== CELE_ZK813.1 – FIP (Fungus-Induced Protein) Related in Caenorhabditis elegans ==

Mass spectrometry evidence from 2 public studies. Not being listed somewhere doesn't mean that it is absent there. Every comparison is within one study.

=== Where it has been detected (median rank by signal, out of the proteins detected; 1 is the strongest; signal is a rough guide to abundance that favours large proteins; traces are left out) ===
- whole body	no. 2000 of 5100 (2 studies, 1600 to 2400)

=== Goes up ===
- ncl-1 RNAi vs control RNAi at adult day 12 — whole adult Caenorhabditis elegans worms fed E. coli HT115 — 1.8x (n=5)
- adult day 12 vs adult day 2, both control RNAi — whole adult Caenorhabditis elegans worms fed E. coli HT115 — 7x (n=5)

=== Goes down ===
- tif-1A RNAi vs control RNAi at adult day 12 — whole adult Caenorhabditis elegans worms fed E. coli HT115 — 1.6x (n=5)